**Transient receptor potential cation channel, subfamily M, isoform H (Trpm), Drosophila melanogaster**

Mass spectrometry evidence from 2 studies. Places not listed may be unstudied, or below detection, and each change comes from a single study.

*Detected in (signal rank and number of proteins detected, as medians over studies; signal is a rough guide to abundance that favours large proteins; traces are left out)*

- prepupa	rank 2900 of 6900 (1 study)
- larva	rank 3500 of 5000 (1 study)

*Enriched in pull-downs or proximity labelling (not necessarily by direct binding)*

- anti-GFP pull-downs from Drosophila S2 cells vs anti-GFP pull-downs from Drosophila S2 cells expressing GFP | detour:GFP pull-down vs GFP alone | quantified only in detour:GFP (n=3)